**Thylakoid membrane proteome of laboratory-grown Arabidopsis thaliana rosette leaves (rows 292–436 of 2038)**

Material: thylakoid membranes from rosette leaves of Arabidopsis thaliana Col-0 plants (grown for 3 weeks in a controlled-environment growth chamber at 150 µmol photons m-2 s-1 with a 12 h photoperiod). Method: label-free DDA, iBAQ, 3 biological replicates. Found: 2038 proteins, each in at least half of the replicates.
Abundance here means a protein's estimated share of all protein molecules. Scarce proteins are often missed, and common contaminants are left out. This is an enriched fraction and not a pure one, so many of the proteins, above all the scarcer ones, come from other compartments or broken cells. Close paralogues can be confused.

292. RBCS-1A Ribulose bisphosphate carboxylase small subunit 1A, chloroplastic [P10795]: 120 ppm, usual location: plastid and chloroplast
293. RPL8C Large ribosomal subunit protein uL2x [Q42064]: 120 ppm
294. FTSH8 ATP-dependent zinc metalloprotease FTSH 8, chloroplastic [Q8W585]: 110 ppm, usual location: plastid and chloroplast
295. ndhM NAD(P)H-quinone oxidoreductase subunit M, chloroplastic [Q2V2S7]: 110 ppm, usual location: plastid and chloroplast
296. RD21A Cysteine proteinase RD21A [P43297]: 110 ppm, usual location: vacuole and Golgi
297. PSRP5 Large ribosomal subunit protein cL37 [Q9LER7]: 110 ppm, usual location: plastid and chloroplast
298. RPL8A Large ribosomal subunit protein uL2z [P46286]: 110 ppm, usual location: cytoplasm
299. ndhK NAD(P)H-quinone oxidoreductase subunit K, chloroplastic [P56756]: 110 ppm, usual location: plastid and chloroplast
300. HSP70-1 Heat shock 70 kDa protein 1 [P22953]: 110 ppm, usual location: cytoplasm and cytosol
301. RPS9 Small ribosomal subunit protein uS9c [Q9XJ27]: 110 ppm, usual location: plastid and chloroplast
302. At2g21870 Probable ATP synthase 24 kDa subunit, mitochondrial [Q9SJ12]: 110 ppm, usual location: mitochondrion
303. DIT2-1 Dicarboxylate transporter 2.1, chloroplastic [Q9FMF7]: 110 ppm, usual location: plastid and chloroplast
304. RPL18AB/RPL18AD Large ribosomal subunit protein eL20y [P51418]: 110 ppm
305. AOC1 Allene oxide cyclase 1, chloroplastic [Q9LS03]: 110 ppm, usual location: plastid and chloroplast
306. COX2 Cytochrome c oxidase subunit 2 [P93285]: 110 ppm, usual location: mitochondrion
307. RPL4D Large ribosomal subunit protein uL4y [P49691]: 110 ppm
308. At2g02050 NADH dehydrogenase [ubiquinone] 1 beta subcomplex subunit 7 [Q9SKC9]: 110 ppm, usual location: mitochondrion
309. At2g27730 Uncharacterized protein At2g27730, mitochondrial [Q9ZUX4]: 110 ppm, usual location: mitochondrion
310. TATB Sec-independent protein translocase protein TATB, chloroplastic [Q9XH75]: 110 ppm, usual location: plastid and chloroplast
311. MPC1 Mitochondrial pyruvate carrier 1 [Q949R9]: 100 ppm, usual location: mitochondrion
312. RPL35AD/RPL35AC/RPL35AA Large ribosomal subunit protein eL33x [P51422]: 100 ppm
313. ATPC ATP synthase subunit gamma, mitochondrial [Q96250]: 100 ppm, usual location: mitochondrion
314. VIPP1 Membrane-associated protein VIPP1, chloroplastic [O80796]: 100 ppm, usual location: plastid and chloroplast
315. PIP2-1 Aquaporin PIP2-1 [P43286]: 100 ppm, usual location: cell membrane
316. P23-1 Co-chaperone protein p23-1 [Q8L7U4]: 100 ppm, usual location: cytoplasm and nucleus
317. At2g03420 Uncharacterized protein At2g03420 [Q9ZQ78]: 100 ppm
318. At1g32220 Uncharacterized protein At1g32220, chloroplastic [Q9FVR6]: 100 ppm, usual location: plastid and chloroplast
319. At3g12345 FKBP-type peptidyl-prolyl cis-trans isomerase [Q9LHH3]: 100 ppm
320. VHA-B1/VHA-B3 V-type proton ATPase subunit B1 [P11574]: 100 ppm, usual location: vacuole
321. rps2 Small ribosomal subunit protein uS2c [P56797]: 100 ppm, usual location: plastid and chloroplast
322. CNX1 Calnexin homolog 1 [P29402]: 100 ppm, usual location: endoplasmic reticulum
323. CHLG Chlorophyll synthase, chloroplastic [Q38833]: 99 ppm, usual location: plastid and chloroplast
324. QCR7-1 Cytochrome b-c1 complex subunit 7-1, mitochondrial [Q9SUU5]: 99 ppm, usual location: mitochondrion
325. At1g52510 Alpha/beta-Hydrolases superfamily protein [Q8VZ57]: 99 ppm
326. CAT3 Catalase-3 [Q42547]: 98 ppm, usual location: peroxisome
327. STN7 Serine/threonine-protein kinase STN7, chloroplastic [Q9S713]: 98 ppm, usual location: plastid and chloroplast
328. RPS16C/RPS16B Small ribosomal subunit protein uS9x [Q42340]: 98 ppm, usual location: cytoplasm
329. ACT2/ACT8 Actin-2 [Q96292]: 97 ppm, usual location: cytoplasm and cytoskeleton
330. LQY1 Protein disulfide-isomerase LQY1, chloroplastic [Q8GSJ6]: 97 ppm, usual location: plastid and chloroplast
331. RPL37C/RPL37B/RPL37A Large ribosomal subunit protein eL37x [Q8LEM8]: 96 ppm
332. OEP163 Outer envelope pore protein 16-3, chloroplastic/mitochondrial [O48528]: 96 ppm, usual location: plastid and chloroplast
333. CP29B RNA-binding protein CP29B, chloroplastic [Q9ZUU4]: 96 ppm, usual location: plastid and chloroplast
334. HEMC Porphobilinogen deaminase, chloroplastic [Q43316]: 95 ppm, usual location: plastid and chloroplast
335. TUBB7/TUBB8 Tubulin beta-7 chain [P29515]: 95 ppm, usual location: cytoplasm and cytoskeleton
336. At2g20490 H/ACA ribonucleoprotein complex subunit 3-like protein [Q93XX8]: 95 ppm, usual location: nucleus and nucleolus
337. At5g47890 NADH dehydrogenase [ubiquinone] 1 alpha subcomplex subunit 2 [Q9FIJ2]: 95 ppm, usual location: mitochondrion
338. CITRX Thioredoxin-like protein CITRX, chloroplastic [Q9M7X9]: 94 ppm, usual location: plastid and chloroplast
339. PNSB4 Photosynthetic NDH subunit of subcomplex B 4, chloroplastic [Q8RXS1]: 94 ppm, usual location: plastid and chloroplast
340. SECE1 Preprotein translocase subunit SECE1 [O23342]: 94 ppm, usual location: plastid and chloroplast
341. RPS24B Small ribosomal subunit protein eS24y [Q8LC83]: 94 ppm
342. RPL22B Large ribosomal subunit protein eL22z [Q9M9W1]: 93 ppm
343. RPS31 Small ribosomal subunit protein bTHXc [O80439]: 93 ppm, usual location: plastid and chloroplast
344. RPL18C/RPL18B Large ribosomal subunit protein eL18x [Q940B0]: 92 ppm
345. At2g05310 Expressed protein [Q9SJ31]: 91 ppm
346. PYG7 Tetratricopeptide repeat domain-containing protein PYG7, chloroplastic [B9DHG0]: 91 ppm, usual location: plastid and chloroplast
347. At5g52840 Probable NADH dehydrogenase [ubiquinone] 1 alpha subcomplex subunit 5, mitochondrial [Q9FLX7]: 91 ppm, usual location: mitochondrion
348. RPL18 Large ribosomal subunit protein uL18c [Q9SX68]: 91 ppm, usual location: plastid and chloroplast
349. GLO1 Glycolate oxidase 1 [Q9LRR9]: 91 ppm, usual location: peroxisome
350. HSP70-9 Heat shock 70 kDa protein 9, mitochondrial [Q8GUM2]: 90 ppm, usual location: mitochondrion and cytoplasm
351. CPN60B1/CPN60B3 Chaperonin 60 subunit beta 1, chloroplastic [P21240]: 89 ppm, usual location: plastid and chloroplast
352. CHL Chloroplastic lipocalin [Q9STS7]: 88 ppm, usual location: plastid and chloroplast
353. RPL22C Large ribosomal subunit protein eL22y [Q9FE58]: 87 ppm
354. RPS3AA Small ribosomal subunit protein eS1z [Q9CAV0]: 87 ppm, usual location: cytoplasm
355. PSB28 Photosystem II reaction center PSB28 protein, chloroplastic [Q8W0Y8]: 87 ppm, usual location: plastid and chloroplast
356. At3g58610 Ketol-acid reductoisomerase, chloroplastic [Q05758]: 87 ppm, usual location: plastid and chloroplast
357. RBG7 Glycine-rich RNA-binding protein 7 [Q03250]: 87 ppm, usual location: cytoplasm and nucleus
358. RPL15B/RPL15A Large ribosomal subunit protein eL15y [Q8VYF1]: 87 ppm
359. CDSP32 Thioredoxin-like protein CDSP32, chloroplastic [Q9SGS4]: 87 ppm, usual location: plastid and chloroplast
360. RPL24 Large ribosomal subunit protein uL24c [P92959]: 86 ppm, usual location: plastid and chloroplast
361. TUBA4/TUBA6/TUBA2 Tubulin alpha-4 chain [Q0WV25]: 86 ppm, usual location: cytoplasm and cytoskeleton
362. GSTF9 Glutathione S-transferase F9 [O80852]: 86 ppm, usual location: cytoplasm and cytosol
363. LHCA5 Photosystem I chlorophyll a/b-binding protein 5, chloroplastic [Q9C639]: 86 ppm, usual location: plastid and chloroplast
364. RPL27C Large ribosomal subunit protein eL27x [P51419]: 86 ppm
365. RPS13A Small ribosomal subunit protein uS15z [P59223]: 86 ppm
366. SOQ1 Protein SUPPRESSOR OF QUENCHING 1, chloroplastic [Q8VZ10]: 85 ppm, usual location: plastid and chloroplast
367. GAPB Glyceraldehyde-3-phosphate dehydrogenase GAPB, chloroplastic [P25857]: 85 ppm, usual location: plastid and chloroplast
368. VHA-E1/VHA-E3 V-type proton ATPase subunit E1 [Q39258]: 85 ppm, usual location: vacuole
369. THI1 Thiamine thiazole synthase, chloroplastic [Q38814]: 84 ppm, usual location: plastid and chloroplast
370. RABH1B/RABH1E Ras-related protein RABH1b [O80501]: 83 ppm, usual location: Golgi and cytoplasm
371. CYP26-2 Peptidyl-prolyl cis-trans isomerase CYP26-2, chloroplastic [F4HTT6]: 83 ppm, usual location: plastid and chloroplast
372. PAP13 Probable plastid-lipid-associated protein 13, chloroplastic [Q8S9M1]: 83 ppm, usual location: plastid and chloroplast
373. RABA1F/RABA1G Ras-related protein RABA1f [Q9FJH0]: 83 ppm, usual location: cell membrane
374. At4g28025 Uncharacterized protein [F4JKG2]: 83 ppm
375. RPS12A Small ribosomal subunit protein eS12z [Q9S9P1]: 82 ppm
376. VHA-G1 V-type proton ATPase subunit G1 [O82628]: 82 ppm, usual location: cell membrane and vacuole
377. At4g13500 At4g13500 [Q9T0H1]: 82 ppm
378. HP30-1 Chloroplastic import inner membrane translocase subunit HP30-1 [Q9SCK3]: 82 ppm, usual location: plastid and chloroplast
379. GLYK D-glycerate 3-kinase, chloroplastic [Q944I4]: 81 ppm, usual location: plastid and chloroplast
380. At1g42960 Inner membrane localized protein [Q9C7S3]: 81 ppm
381. At5g42765 Plasma membrane fusion protein [F4K329]: 81 ppm
382. TRX5 Thioredoxin H5 [Q39241]: 81 ppm, usual location: cytoplasm
383. At3g47520 Malate dehydrogenase, chloroplastic [Q9SN86]: 81 ppm, usual location: plastid and chloroplast
384. PIFI Protein POST-ILLUMINATION CHLOROPHYLL FLUORESCENCE INCREASE, chloroplastic [Q9LVZ5]: 80 ppm, usual location: plastid and chloroplast
385. At2g30620 Histone H1.2 [P26569]: 80 ppm, usual location: nucleus and chromosome
386. HSP90-7 Endoplasmin homolog [Q9STX5]: 80 ppm, usual location: endoplasmic reticulum
387. At5g58330 Malate dehydrogenase [NADP], chloroplastic [Q8H1E2]: 79 ppm, usual location: plastid and chloroplast
388. FIB1 rRNA 2'-O-methyltransferase fibrillarin 1 [Q9FEF8]: 78 ppm, usual location: nucleus and nucleolus
389. At1g01170 At1g01170 [Q2HIQ2]: 78 ppm
390. At1g48610 Putative DNA-binding protein At1g48610 [Q94AD1]: 76 ppm, usual location: nucleus
391. At1g09640 Probable elongation factor 1-gamma 1 [O04487]: 76 ppm
392. At4g28740 LOW PSII ACCUMULATION-like protein [F4JM22]: 76 ppm
393. RPL37AB/RPL37AC Large ribosomal subunit protein eL43z [Q9SRK6]: 76 ppm
394. At1g30230 Elongation factor 1-delta 1 [P48006]: 76 ppm
395. PPD3 PsbP domain-containing protein 3, chloroplastic [Q9S720]: 76 ppm, usual location: plastid and chloroplast
396. VHA-A V-type proton ATPase catalytic subunit A [O23654]: 75 ppm, usual location: vacuole
397. ALB3 Inner membrane protein ALBINO3, chloroplastic [Q8LBP4]: 75 ppm, usual location: plastid and chloroplast
398. CHLI1 Magnesium-chelatase subunit ChlI-1, chloroplastic [P16127]: 74 ppm, usual location: plastid and chloroplast
399. F13G24.260 Furry [Q9SD78]: 74 ppm
400. CYP37 Peptidyl-prolyl cis-trans isomerase CYP37, chloroplastic [P82869]: 74 ppm, usual location: plastid and chloroplast
401. MTG13.11 Low-density receptor-like protein [A8MS48]: 74 ppm
402. TL17 Thylakoid lumenal 17.4 kDa protein, chloroplastic [P81760]: 74 ppm, usual location: plastid and chloroplast
403. At2g23930 Probable small nuclear ribonucleoprotein G [O82221]: 73 ppm, usual location: nucleus
404. T24C20_20 AT3G48140 protein [Q42338]: 73 ppm
405. At5g08180 H/ACA ribonucleoprotein complex subunit 2-like protein [Q9LEY9]: 73 ppm, usual location: nucleus and nucleolus
406. LPA2 Protein LPA2 [F4KDA6]: 72 ppm, usual location: plastid and chloroplast
407. RPS10A/RPS10C Small ribosomal subunit protein eS10z [Q9SW09]: 72 ppm, usual location: cytoplasm
408. UCRQ-1/UCRQ-2 Cytochrome b-c1 complex subunit 8-1, mitochondrial [Q9SG91]: 71 ppm, usual location: mitochondrion
409. At2g26340 DUF7880 domain-containing protein [F4IUJ0]: 71 ppm
410. CYC1-2 Cytochrome c1 2, heme protein, mitochondrial [Q9FKS5]: 71 ppm, usual location: mitochondrion
411. rpl23-A Large ribosomal subunit protein uL23cz/uL23cy [P61845]: 70 ppm, usual location: plastid and chloroplast
412. ndhJ NAD(P)H-quinone oxidoreductase subunit J, chloroplastic [P56754]: 70 ppm, usual location: plastid and chloroplast
413. HSP70-7 Heat shock 70 kDa protein 7, chloroplastic [Q9LTX9]: 70 ppm, usual location: plastid and chloroplast
414. At1g50450 At1g50450/F11F12_20 [Q94BZ0]: 70 ppm
415. FAX3 Protein FATTY ACID EXPORT 3, chloroplastic [Q9ZVH7]: 69 ppm, usual location: plastid and chloroplast
416. EMB1467 NADH dehydrogenase [ubiquinone] iron-sulfur protein 1, mitochondrial [Q9FGI6]: 68 ppm, usual location: mitochondrion
417. LIL3.2 Light-harvesting complex-like protein 3 isotype 2, chloroplastic [Q6NKS4]: 68 ppm, usual location: plastid and chloroplast
418. rpl20 Large ribosomal subunit protein bL20c [P56794]: 68 ppm, usual location: plastid and chloroplast
419. TIC110 Protein TIC110, chloroplastic [Q8LPR9]: 68 ppm, usual location: plastid and chloroplast
420. TIC21 Protein TIC 21, chloroplastic [Q9SHU7]: 67 ppm, usual location: plastid and chloroplast
421. ndhO NAD(P)H-quinone oxidoreductase subunit O, chloroplastic [Q9S829]: 66 ppm, usual location: plastid and chloroplast
422. CPEFG Elongation factor G, chloroplastic [Q9SI75]: 66 ppm, usual location: plastid and chloroplast
423. FBN-LIKE AT1g18060/T10F20.23 [Q9LM40]: 66 ppm
424. RPL28A Large ribosomal subunit protein eL28z [O82204]: 65 ppm, usual location: cytoplasm and nucleus
425. RPL7B Large ribosomal subunit protein uL30y [P60040]: 65 ppm
426. ACT7/ACT12/ACT11/… Actin-7 [P53492]: 65 ppm, usual location: cytoplasm and cytoskeleton
427. RPS7C Small ribosomal subunit protein eS7x [Q8LD03]: 64 ppm
428. APX3 L-ascorbate peroxidase 3 [Q42564]: 64 ppm, usual location: peroxisome and glyoxysome membrane
429. TL20.3 Thylakoid lumenal protein TL20.3, chloroplastic [Q8H1Q1]: 64 ppm, usual location: plastid and chloroplast
430. FTSZ2-1 Cell division protein FtsZ homolog 2-1, chloroplastic [O82533]: 64 ppm, usual location: plastid and chloroplast
431. rps8 Small ribosomal subunit protein uS8c [P56801]: 64 ppm, usual location: plastid and chloroplast
432. PPD6 PsbP domain-containing protein 6, chloroplastic [Q9LXX5]: 64 ppm, usual location: plastid and chloroplast
433. CGR2 Probable pectin methylesterase CGR2 [Q9M2Y6]: 63 ppm, usual location: Golgi
434. STIC2 Nucleoid-associated protein At2g24020, chloroplastic [O82230]: 63 ppm, usual location: plastid and chloroplast
435. RPS26B/RPS26A Small ribosomal subunit protein eS26z [Q8LPJ7]: 63 ppm
436. GBSS1 Granule-bound starch synthase 1, chloroplastic/amyloplastic [Q9MAQ0]: 63 ppm, usual location: plastid and chloroplast